Bos taurus RAP2B – Ras-related protein Rap-2

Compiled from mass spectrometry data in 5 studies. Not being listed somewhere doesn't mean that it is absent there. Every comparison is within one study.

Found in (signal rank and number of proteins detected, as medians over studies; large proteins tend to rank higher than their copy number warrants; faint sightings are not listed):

  myoblasts  rank 860 of 4800 (1 study)
  milk somatic cells  rank 930 of 1500 (1 study)
  granulosa cells  rank 1600 of 4100 (1 study)
  blastocyst  rank 1300 of 2300 (1 study)
  kidney  rank 3500 of 5200 (1 study)